**Caenorhabditis elegans CELE_R119.3 DeHydrogenases, Short chain**

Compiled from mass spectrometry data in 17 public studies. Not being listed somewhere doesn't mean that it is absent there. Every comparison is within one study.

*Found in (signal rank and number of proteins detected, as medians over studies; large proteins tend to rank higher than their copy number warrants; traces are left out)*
young adult — #1600 of 5200 (2 studies, 1400 to 1700)
whole animal — #1600 of 5000 (3 studies, 1300 to 2500)
larva — #1400 of 3300 (1 study)
dauer larva — #1500 of 3100 (1 study)
intestine — #1200 of 1800 (1 study)
whole body — #2200 of 5100 (4 studies, 1800 to 2800)
whole organism — #1900 of 4100 (4 studies, 1500 to 2300)
adult worm — #1400 of 2100 (1 study)
gonad — #1700 of 2500 (1 study)

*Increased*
mobility class C vs mobility class A, in single whole aged Caenorhabditis elegans worms: 1.7× (n=10)

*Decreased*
day 6 vs day 0, wild type, in insoluble protein aggregates from Caenorhabditis elegans: 1.8× (n=3)